**Protein abundance in an isoprenol-producing Pseudomonas putida KT2440 control strain (rows 1–549 of 1648)**

Pseudomonas putida KT2440 is a soil bacterium that has been engineered to make isoprenol, a precursor of a sustainable aviation fuel blendstock. This control strain serves as the reference for a CRISPR interference (CRISPRi) screen, in which guide RNAs direct a catalytically inactive Cas protein to block transcription of chosen genes. Whole-cell protein extracts were digested with trypsin and measured by label-free data-independent acquisition.

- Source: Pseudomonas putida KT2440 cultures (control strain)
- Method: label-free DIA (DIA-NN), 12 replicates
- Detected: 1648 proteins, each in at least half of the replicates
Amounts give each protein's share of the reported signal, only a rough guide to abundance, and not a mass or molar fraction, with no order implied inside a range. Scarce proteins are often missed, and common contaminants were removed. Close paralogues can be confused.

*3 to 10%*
Elongation factor Tu-B (tufB).

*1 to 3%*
Chaperone protein DnaK (dnaK); Elongation factor G 1 (fusA); Chaperonin GroEL (groEL); Outer membrane porin F (oprF); 30S ribosomal protein S1 (rpsA); Succinate--CoA ligase [ADP-forming] subunit beta (sucC).

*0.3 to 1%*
Pyruvate dehydrogenase E1 component (aceE); Acetyltransferase component of pyruvate dehydrogenase complex (aceF); Aconitate hydratase B (acnB); Acetyl-coenzyme A synthetase 1 (acsA1); Aldehyde dehydrogenase (aldB-II); Argininosuccinate synthase (argG); ATP synthase subunit alpha (atpA); ATP synthase subunit beta (atpD); Carbamoyl phosphate synthase large chain (carB); Chaperone protein ClpB (clpB); Sulfate adenylyltransferase subunit 1 (cysNC); 2-dehydro-3-deoxy-phosphogluconate aldolase (eda); Flagellin (fliC); gap-2; Glutamine synthetase (glnA).
Glutamate synthase [NADPH] large chain (gltB); Mannose/glucose ABC transporter, glucose-binding periplasmic protein (gtsA); Chaperone protein HtpG (htpG); DNA-binding protein HU-beta (hupB); Isocitrate dehydrogenase [NADP] (idh); Ketol-acid reductoisomerase (NADP(+)) (ilvC); Translation initiation factor IF-2 (infB); 2-isopropylmalate synthase (leuA); Dihydrolipoyl dehydrogenase (lpdG); NADP-dependent malic enzyme (maeB); Nucleoside diphosphate kinase (ndk); Carbohydrate-selective porin (oprB-I); Basic-amino-acid specific porin OprD (oprD); Major outer membrane lipoprotein (oprI); Peptidoglycan-associated lipoprotein (pal).
Quinoprotein alcohol dehydrogenase PedE (pedE); Polyribonucleotide nucleotidyltransferase (pnp); Phosphoenolpyruvate synthase (ppsA); Glyceraldehyde-3-phosphate dehydrogenase (PP_3443); Phosphoribosylformylglycinamidine synthase (purL); Large ribosomal subunit protein uL1 (rplA); Large ribosomal subunit protein uL2 (rplB); Large ribosomal subunit protein uL3 (rplC); Large ribosomal subunit protein uL4 (rplD); Large ribosomal subunit protein uL5 (rplE); Large ribosomal subunit protein uL6 (rplF); Large ribosomal subunit protein bL9 (rplI); Large ribosomal subunit protein uL10 (rplJ); Large ribosomal subunit protein bL12 (rplL); Large ribosomal subunit protein uL13 (rplM).
Large ribosomal subunit protein uL14 (rplN); Large ribosomal subunit protein uL15 (rplO); Large ribosomal subunit protein uL16 (rplP); Large ribosomal subunit protein bL19 (rplS); Large ribosomal subunit protein bL21 (rplU); Large ribosomal subunit protein bL25 (rplY); DNA-directed RNA polymerase subunit alpha (rpoA); DNA-directed RNA polymerase subunit beta (rpoB); DNA-directed RNA polymerase subunit beta' (rpoC); Small ribosomal subunit protein uS2 (rpsB); Small ribosomal subunit protein uS3 (rpsC); Small ribosomal subunit protein uS4 (rpsD); Small ribosomal subunit protein uS5 (rpsE); Small ribosomal subunit protein bS6 (rpsF); Small ribosomal subunit protein uS7 (rpsG).
Small ribosomal subunit protein uS8 (rpsH); Small ribosomal subunit protein uS9 (rpsI); Small ribosomal subunit protein uS10 (rpsJ); Small ribosomal subunit protein uS13 (rpsM); Succinate dehydrogenase flavoprotein subunit (sdhA); 2-oxoglutarate dehydrogenase E1 component (sucA); Dihydrolipoyllysine-residue succinyltransferase component of 2-oxoglutarate dehydrogenase complex (sucB); Succinate--CoA ligase [ADP-forming] subunit alpha (sucD); Trigger factor (tig); Thioredoxin peroxidase (tsaA); Elongation factor Ts (tsf); Large ribosomal subunit assembly factor BipA (typA); Protein kinase (yeaG).

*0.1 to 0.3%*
aapJ; Biotin carboxylase (accC); Isocitrate lyase (aceA); Acyl carrier protein (acpP); Adenylate kinase (adk); Aminotransferase (alaC); Alanine--tRNA ligase (alaS); Aminotransferase (amaC); Arginine deiminase (arcA); Ornithine carbamoyltransferase, catabolic (arcB); Argininosuccinate lyase (argH); Arginine--tRNA ligase (argS); Aspartate--tRNA(Asp/Asn) ligase (aspS); ATP synthase subunit b (atpF); ATP synthase gamma chain (atpG); Outer membrane protein assembly factor BamB (bamB); ATP-dependent serine protease (clpA); ATP-dependent Clp protease ATP-binding subunit ClpX (clpX); Carbonic anhydrase (cynT); Sulphite reductase hemoprotein, beta subunit (cysI); serine-type D-Ala-D-Ala carboxypeptidase (dacA); 4-hydroxy-tetrahydrodipicolinate reductase (dapB); Glutarate-semialdehyde dehydrogenase (davD); ATP-dependent RNA helicase DeaD (deaD); Phosphogluconate dehydratase (edd).
Elongation factor P (efp); Enolase (eno); Electron transfer flavoprotein subunit alpha (etfA); Electron transfer flavoprotein subunit beta (etfB); Energy-dependent translational throttle protein EttA (ettA); 3-oxoacyl-[acyl-carrier-protein] reductase (fabG); Enoyl-[acyl-carrier-protein] reductase [NADH] (fabV); Fructose-1,6-bisphosphatase class 1 (fbp); fda; gap-1; NAD-specific glutamate dehydrogenase (gdhB); Alpha-1,4 glucan phosphorylase (glgP); Activator of NRII(GlnL/NtrB) phosphatase (glnK); Citrate synthase (gltA); Glutamate / aspartate ABC transporter-periplasmic binding protein (gltI); Serine hydroxymethyltransferase 2 (glyA2); Glycine--tRNA ligase beta subunit (glyS); GDP-mannose 4,6-dehydratase (gmd); gntP; Co-chaperonin GroES (groES); Mannose/glucose ABC transporter-ATP binding subunit (gtsD); GMP synthase [glutamine-hydrolyzing] (guaA); Inosine-5'-monophosphate dehydrogenase (guaB); RNA-binding protein Hfq (hfq); ATP-dependent protease ATPase subunit HslU (hslU).
Small heat shock protein IbpA (ibpA); Isoleucine--tRNA ligase (ileS); ilvB; Dihydroxy-acid dehydratase (ilvD); Branched-chain-amino-acid aminotransferase (ilvE); ilvN; Translation initiation factor IF-3 (infC); Epimerase (kguE); 2-ketogluconokinase (kguK); 3-isopropylmalate dehydrogenase (leuB); 3-isopropylmalate dehydratase large subunit (leuC); 3-isopropylmalate dehydratase small subunit (leuD); Leucine--tRNA ligase (leuS); lon-1; Lon protease (lon-II); Lysine--tRNA ligase (lysS); Methionine--tRNA ligase (metG); methylmalonate-semialdehyde dehydrogenase (CoA acylating) (mmsA-II); Probable malate:quinone oxidoreductase 1 (mqo1); Cell shape-determining protein MreB (mreB); UDP-N-acetylglucosamine 1-carboxyvinyltransferase (murA); Ribonucleoside-diphosphate reductase (nrdA); ntrC; NADH-quinone oxidoreductase subunit C/D (nuoC); NADH-quinone oxidoreductase subunit G (nuoG).
Transcription termination/antitermination protein NusA (nusA); oadA; Outer-membrane porin E (oprE); Outer membrane protein H1 (oprH); Outer-membrane porin D (oprQ); Probable cytosol aminopeptidase (pepA); Aminopeptidase N (pepN); 6-phosphogluconolactonase (pgl); Phenylalanine--tRNA ligase beta subunit (pheT); Inorganic pyrophosphatase (ppa); Peptidyl-prolyl cis-trans isomerase (ppiB); Fumarate hydratase class I (PP_0897); Transcriptional regulator MvaT, P16 subunit (PP_1366); Probable periplasmic serine endoprotease DegP-like (PP_1430); Periplasmic chaperone PpiD (PP_2304); Saccharopine dehydrogenase (PP_2928); Type VI secretion system effector, Hcp1 family (PP_3089); Aspartate kinase (PP_4473); Branched-chain amino acid ABC transporter, periplasmic amino acid-binding protein (BraC-like) (PP_4867); Pyrroloquinoline-quinone synthase (pqqC); Tail-specific protease prc (prc); oligopeptidase A (prlC); Proline--tRNA ligase (proS); Ribose-phosphate pyrophosphokinase (prs); Phosphonate dehydrogenase (ptxD).
Adenylosuccinate synthetase (purA); Adenylosuccinate lyase (purB); Phosphoribosylaminoimidazole-succinocarboxamide synthase (purC); Amidophosphoribosyltransferase (purF); Bifunctional purine biosynthesis protein PurH (purH); Biotin carboxylase (pycA); Pyruvate kinase (pykA); Dihydroorotase (pyrC); CTP synthase (pyrG); Protein RecA (recA); ATP-dependent RNA helicase RhlE (rhlE); Transcription termination factor Rho (rho); Aminoacrylate/iminopropionate hydrolase/deaminase (ridA); Ribonuclease E (rne); Large ribosomal subunit protein uL11 (rplK); Large ribosomal subunit protein bL17 (rplQ); Large ribosomal subunit protein uL18 (rplR); Large ribosomal subunit protein bL20 (rplT); Large ribosomal subunit protein uL22 (rplV); Large ribosomal subunit protein uL23 (rplW); Large ribosomal subunit protein uL24 (rplX); Large ribosomal subunit protein bL27 (rpmA); Large ribosomal subunit protein bL28 (rpmB); Large ribosomal subunit protein uL29 (rpmC); RNA polymerase sigma factor RpoD (rpoD).
Small ribosomal subunit protein uS11 (rpsK); Small ribosomal subunit protein uS12 (rpsL); Small ribosomal subunit protein uS14 (rpsN); Small ribosomal subunit protein bS16 (rpsP); Small ribosomal subunit protein uS17 (rpsQ); Small ribosomal subunit protein bS18 (rpsR); Small ribosomal subunit protein uS19 (rpsS); Small ribosomal subunit protein bS20 (rpsT); Small ribosomal subunit protein bS21 (rpsU); Succinate dehydrogenase iron-sulfur subunit (sdhB); Protein translocase subunit SecA (secA); D-3-phosphoglycerate dehydrogenase (serA); Superoxide dismutase [Fe] (sodB); Spermidine/putrescine ABC transporter-periplasmic subunit (spuD); Threonine synthase (thrC); Threonine--tRNA ligase (thrS); Transketolase (tktA); Tryptophan synthase alpha chain (trpA); Tryptophan synthase beta chain (trpB); Aminotransferase (tyrB); vacB; Valine--tRNA ligase (valS); Glucose-6-phosphate 1-dehydrogenase (zwfA).

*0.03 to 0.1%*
Acetyl-coenzyme A carboxylase carboxyl transferase subunit alpha (accA); Biotin carboxyl carrier protein of acetyl-CoA carboxylase (accB); Acetyl-coenzyme A carboxylase carboxyl transferase subunit beta (accD); acnA; aconitate hydratase (acnA-II); alcohol dehydrogenase (adhP); Glutamate-pyruvate aminotransferase AlaA (alaA); Aldehyde dehydrogenase (aldB-I); AMP nucleosidase (amn).
Glutaminase-asparaginase (ansB); Carbamate kinase (arcC); Acetylglutamate kinase (argB); N-acetyl-gamma-glutamyl-phosphate reductase 1 (argC1); Acetylornithine aminotransferase (argD); Ornithine carbamoyltransferase (argF); Arginine biosynthesis bifunctional protein ArgJ (argJ); Lysine / arginine / ornithine ABC transporter-periplasmic binding protein (argT); 3-phosphoshikimate 1-carboxyvinyltransferase (aroA).
3-dehydroquinate synthase (aroB); Chorismate synthase (aroC); Phospho-2-dehydro-3-deoxyheptonate aldolase (aroF-I); L-arginine ABC transporter-periplasmic binding subunit (artJ); Aspartate-semialdehyde dehydrogenase (asd); ATP synthase epsilon chain (atpC); ATP synthase subunit c (atpE); ATP synthase subunit delta (atpH); Outer membrane protein assembly factor BamA (bamA).
Outer membrane protein assembly factor BamD (bamD); bfr; braC; Cold shock protein CapB (capB); Carbamoyl phosphate synthase small chain (carA); Curved DNA-binding protein (cbpA); Chemotaxis protein CheA (cheA); cheW; Quinone reductase (chrR).
ATP-dependent Clp protease proteolytic subunit (clpP); Cytidylate kinase (cmk); Phosphopantetheine adenylyltransferase (coaD); Nucleic acid cold-shock chaperone (cspA-II); Carboxy-terminal-processing protease (ctpA); Ubiquinol oxidase subunit 2 (cyoA); Cytochrome bo(3) ubiquinol oxidase subunit 1 (cyoB); Transcriptional dual regulator / CysB-O-acetyl-L-serine (cysB); Sulfate adenylyltransferase subunit 2 (cysD).
Cysteine synthase (cysK); Cysteine--tRNA ligase (cysS); 4-hydroxy-tetrahydrodipicolinate synthase (dapA); N-succinyl-L,L-diaminopimelate aminotransferase alternative (dapC); 2,3,4,5-tetrahydropyridine-2,6-dicarboxylate N-succinyltransferase (dapD); 5-aminovalerate aminotransferase DavT (davT); D-alanine--D-alanine ligase B (ddlB); GTPase Der (der); RNA polymerase-binding transcription factor DksA (dksA).
Chaperone protein DnaJ (dnaJ); Beta sliding clamp (dnaN); DNA-binding stress protein (dps); 1-deoxy-D-xylulose-5-phosphate synthase (dxs); GTPase Era (era); 3-hydroxydecanoyl-[acyl-carrier-protein] dehydratase (fabA); 3-oxoacyl-[acyl-carrier-protein] synthase 1 (fabB); Malonyl CoA-acyl carrier protein transacylase (fabD); 3-hydroxyacyl-[acyl-carrier-protein] dehydratase FabZ (fabZ).
Fatty acid oxidation complex subunit alpha (fadB); Signal recognition particle protein (ffh); Motility protein fimV (fimV); Peptidyl-prolyl cis-trans isomerase (fklB-I); Peptidyl-prolyl cis-trans isomerase (fklB-II); Transcriptional regulator FleQ (fleQ); Flagellar hook-associated protein 2 (fliD); Bifunctional protein FolD 2 (folD2); fpr.
Ribosome-recycling factor (frr); phosphoenolpyruvate--protein phosphotransferase (fruB); Cell division protein FtsA (ftsA); ATP-dependent zinc metalloprotease FtsH (ftsH); Signal recognition particle receptor FtsY (ftsY); Cell division protein FtsZ (ftsZ); Ferric uptake regulation protein (fur); UTP--glucose-1-phosphate uridylyltransferase (galU); Glutamyl-tRNA(Gln) amidotransferase subunit A (gatA).
Aspartyl/glutamyl-tRNA(Asn/Gln) amidotransferase subunit B (gatB); Glycine dehydrogenase (decarboxylating) 1 (gcvP1); aminomethyltransferase (gcvT-I); Glutamate dehydrogenase (gdhA); Malate synthase G (glcB); Glucokinase (glk); Phosphoglucosamine mutase (glmM); Bifunctional protein GlmU (glmU); Glutamine--tRNA ligase (glnS).
Glutamate synthase (NADPH) beta subunit (gltD); Glutamate--tRNA ligase (gltX); Glycine--tRNA ligase alpha subunit (glyQ); Gluconokinase (gnuK); 2,3-bisphosphoglycerate-independent phosphoglycerate mutase (gpmI); Protein GrpE (grpE); Glutaredoxin (grxD); Mannose/glucose ABC transporter, permease protein (gtsB); DNA gyrase subunit A (gyrA).
DNA gyrase subunit B (gyrB); Delta-aminolevulinic acid dehydratase (hemB); Glutamate-1-semialdehyde 2,1-aminomutase (hemL); hemY; Protein HflC (hflC); Protein HflK (hflK); 1-(5-phosphoribosyl)-5-[(5-phosphoribosylamino)methylideneamino] imidazole-4-carboxamide isomerase (hisA); Histidinol-phosphate aminotransferase (hisC); Histidinol dehydrogenase (hisD).
ATP phosphoribosyltransferase (hisG); Histidine--tRNA ligase (hisS); ATP phosphoribosyltransferase regulatory subunit (hisZ); Bifunctional protein HldE (hldE); Homoserine dehydrogenase (hom); Ribosome hibernation promoting factor (hpf); Chaperone protein HscA homolog (hscA); 33 kDa chaperonin (hslO); ATP-dependent protease subunit HslV (hslV).
DNA-binding protein HU, form N (hupN); Isocitrate dehydrogenase [NADP] (icd); Translation initiation factor IF-1 (infA); Cysteine desulfurase IscS (iscS); Octaprenyl diphosphate synthase (ispB); 4-hydroxy-3-methylbut-2-en-1-yl diphosphate synthase (flavodoxin) (ispG); Catalase-peroxidase (katG); Elongation factor 4 (lepA); LPS-assembly lipoprotein LptE (lptE).
UDP-3-O-acyl-N-acetylglucosamine deacetylase (lpxC); Diaminopimelate decarboxylase (lysA-II); Methionine aminopeptidase (map); Methyl-accepting chemotaxis protein McpS (mcpS); Methionine synthase (metH); S-adenosylmethionine synthase (metK); O-succinylhomoserine sulfhydrylase (metZ); Septum site-determining protein MinD (minD); 3-hydroxyisobutyrate dehydrogenase (mmsB).
Probable malate:quinone oxidoreductase 2 (mqo2); DNA mismatch repair protein MutS (mutS); NH(3)-dependent NAD(+) synthetase (nadE); ntrB; NADH-quinone oxidoreductase subunit B (nuoB); NADH-quinone oxidoreductase subunit F (nuoF); NADH-quinone oxidoreductase subunit I (nuoI); Transcription termination/antitermination protein NusG (nusG); GTPase Obg (obg).
ompH; DNA-binding dual transcriptional regulator OmpR (ompR); Glucans biosynthesis protein G (opgG); Ubiquinol-cytochrome c reductase iron-sulfur subunit (petA); Glucose-6-phosphate isomerase 2 (pgi2); Phosphoglycerate kinase (pgk); Phosphoglucomutase (pgm); Bifunctional chorismate mutase/prephenate dehydratase (pheA); Phenylalanine--tRNA ligase alpha subunit (pheS).
Two component system DNA-binding transcriptional dual regulator (phoP); Regulatory protease (pmbA); DNA polymerase I (polA); potG; Peptidyl-prolyl cis-trans isomerase C (Rotamase C) (ppiC-II); Polyphosphate kinase (ppk); TIGR04255 family protein (PP_0018); Surface adhesion protein (PP_0168); Uroporphyrin-III C-methyltransferase (PP_0188).
3-methylmercaptopropionyl-CoA dehydrogenase (PP_0368); UPF0229 protein PP_0396 (PP_0396); Acetyltransferase, GNAT family (PP_0541); endopeptidase La (PP_0680); Lipoprotein (PP_0753); Medium-chain-fatty-acid CoA ligase (PP_0763); Imelysin-like domain-containing protein (PP_0913); OmpA family protein (PP_1121); Acetolactate synthase (PP_1157).
Lipoprotein (PP_1238); PhoH family protein (PP_1291); Z-ring associated protein G (PP_1309); Lipoprotein (PP_1325); Nucleotide-binding protein PP_1352 (PP_1352); Xenobiotic reductase (PP_1478); OmpA family protein (PP_1502); DNA-binding response regulator (PP_1635); Alginate biosynthesis protein AlgA (PP_1776).
Mannosyltransferase (PP_1780); Glycosyl transferase (PP_1786); Tetratricopeptide repeat protein (PP_1787); Hydrolase, isochorismatase family (PP_2233); Porin domain-containing protein (PP_2662); DUF403 domain-containing protein (PP_2687); Circularly permuted ATP-grasp type 2 domain-containing protein (PP_2688); Aminoglycoside phosphotransferase (PP_2791); DNA-binding response regulator (PP_2907).
Transcriptional regulator MvaT, P16 subunit (PP_2947); AMP nucleosidase (PP_3662); Transcriptional regulator MvaT, P16 subunit (PP_3693); H-NS family protein MvaT (PP_3765); Glutathione S-transferase family protein (PP_4104); Dienelactone hydrolase family protein (PP_4178); Electron transfer flavoprotein-ubiquinone oxidoreductase (PP_4203); Putative NAD(P)H nitroreductase (PP_4506); Beta-ketodecanoyl-(Acyl-carrier-protein) synthase (PP_4545).
Aminoglycoside phosphotransferase domain-containing protein (PP_4684); Membrane-bound lytic murein transglycosylase (PP_4798); UPF0250 protein PP_4802 (PP_4802); Methyl-accepting chemotaxis transducer (PP_4888); Carbamoyltransferase (PP_4944); Long-chain acyl-CoA thioester hydrolase family protein (PP_4975); Polyhydroxyalkanoate granule-associated protein GA2 (PP_5007); Amino acid ABC transporter, periplasmic amino acid-binding protein (PP_5024); SPOR domain-containing protein (PP_5077).
N(4)-bis(aminopropyl)spermidine synthase C-terminal domain-containing protein (PP_5395); Coenzyme PQQ synthesis protein B (pqqB); Glutamate 5-kinase (proB); Pyrroline-5-carboxylate reductase (proI); 2-methylisocitrate lyase (prpB); Citrate synthase (prpC); phosphoenolpyruvate--protein phosphotransferase (ptsP); Phosphoribosylamine--glycine ligase (purD); Phosphoribosylformylglycinamidine cyclo-ligase (purM).
Formate-dependent phosphoribosylglycinamide formyltransferase (purT); Formyltetrahydrofolate deformylase (purU-II); Bifunctional protein PutA (putA); Uricase/urate oxidase (puuD); Aspartate carbamoyltransferase catalytic subunit (pyrB); Dihydroorotate dehydrogenase (quinone) (pyrD); Orotate phosphoribosyltransferase (pyrE); NADPH:quinone reductase (qor-I); RNA polymerase-associated protein RapA (rapA).
Recombination-associated protein RdgC (rdgC); DNA repair protein RecN (recN); GTP pyrophosphokinase (relA); 3,4-dihydroxy-2-butanone 4-phosphate synthase (ribAB-I); 6,7-dimethyl-8-ribityllumazine synthase (ribH); rmlA; rmlB; Large ribosomal subunit protein uL30 (rpmD); Large ribosomal subunit protein bL32 (rpmF).
Large ribosomal subunit protein bL33 (rpmG); Large ribosomal subunit protein bL35 (rpmI); Small ribosomal subunit protein uS15 (rpsO); Ribosomal silencing factor RsfS (rsfS); Succinate dehydrogenase cytochrome b556 subunit (sdhC); Protein-export protein SecB (secB); Protein translocase subunit SecD (secD); Protein translocase subunit SecY (secY); Phosphoserine phosphatase (serB).
Phosphoserine aminotransferase (serC); Serine--tRNA ligase (serS); Outer membrane lipoprotein (slyB); ornithine decarboxylase (speC); Glutamylpolyamine synthetase (spuB); Spermidine/putrescine ABC transporter-periplasmic subunit (spuE); ATP-dependent DEAD-box RNA helicase require for 50S ribosomal subunit biogenesis (srmB); 3-mercaptopyruvate sulfurtransferase (sseA); Soluble pyridine nucleotide transhydrogenase (sthA).
Inositol-1-monophosphatase (suhB); Chaperone SurA (surA); Phosphomethylpyrimidine synthase (thiC); Tol-Pal system protein TolB (tolB); Agglutination protein (tolC); DNA topoisomerase 1 (topA); Thiol peroxidase (tpx); Indole-3-glycerol phosphate synthase (trpC); Anthranilate phosphoribosyltransferase (trpD).
Anthranilate synthase component 1 (trpE); Tryptophan--tRNA ligase (trpS); trx-2; Thioredoxin reductase (trxB); Toluene tolerance protein (ttg2D); Probable efflux pump outer membrane protein TtgC (ttgC); Elongation factor Tu-A (tufA); Tyrosine--tRNA ligase (tyrS); Ubiquinone/menaquinone biosynthesis C-methyltransferase UbiE (ubiE).
Urea ABC transporter, periplasmic protein (urtA); ATP-binding protein Uup (uup); DNA helicase II (uvrD); Sec translocon accessory complex subunit YajC (yajC); Probable ATP-binding protein YbiT (ybiT); Regulator of flagellation (ycfJ); Type IV piliation protein (ycgB); Flagellar brake protein YcgR (ycgR); Ribosome-binding ATPase YchF (ychF).
Quaternary amine transport ATP-binding protein (yehX); Potassium binding protein Kbp (ygaU); Thiamine triphosphatase (ygiF); OmpA/MotB domain-containing protein (yiaD); Membrane protein insertase YidC (yidC); Cell division protein ZipA (zipA).

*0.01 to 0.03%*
Alkyl hydroperoxide reductase C (ahpC); Ammonium transporter (amtB); Adenosine 5'-phosphosulfate reductase (cysH); Chromosomal replication initiator protein DnaA (dnaA); GTP cyclohydrolase 1 1 (folE1); Glutamate--cysteine ligase (gshA); GTPase HflX (hflX); Signal peptidase I (lepB); Lipopolysaccharide export system ATP-binding protein LptB (lptB); Phospholipid ABC transporter binding protein (mlaD); DUF2333 family protein (PP_0564); PP_0985; Hydrolase, isochorismatase family (PP_1826); enoyl-CoA hydratase (PP_2217); Oxidoreductase (PP_3146); Endoribonuclease L-PSP (PP_3496); Uncharacterized protein (PP_3611); Transcriptional regulator, GntR family (PP_4283); YecA family protein (PP_4517).
Oxidoreductase (Nitroreductase family) (PP_4588); Alginate biosynthesis transcriptional regulatory protein AlgB (PP_4696); Sulfurtransferase (PP_5055); Peptide chain release factor 3 (prfC); Gamma-glutamyl phosphate reductase (proA); N5-carboxyaminoimidazole ribonucleotide mutase (purE); Pyrimidine operon regulatory protein/uracil phosphoribosyltransferase (pyrR); Ribulose-phosphate 3-epimerase (rpe); Sulfate ABC transporter (sbp-I); Peptidyl-prolyl cis-trans isomerase (slyD); Biosynthetic arginine decarboxylase (speA); guanosine-3',5'-bis(diphosphate) 3'-diphosphatase (spoT); Single-stranded DNA-binding protein (ssb); Thiazole synthase (thiG); Uracil phosphoribosyltransferase (upp); xanA; Xanthine phosphoribosyltransferase (xpt).

Translation elongation factors, chaperones (GroEL, DnaK, HtpG), RNA polymerase, ribosomal proteins and tricarboxylic acid cycle enzymes dominate the most abundant proteins, as expected for growing bacteria. The outer membrane porin OprF and the lipoprotein OprI rank high, reflecting the Gram-negative envelope. The quinoprotein alcohol dehydrogenase PedE is also prominent.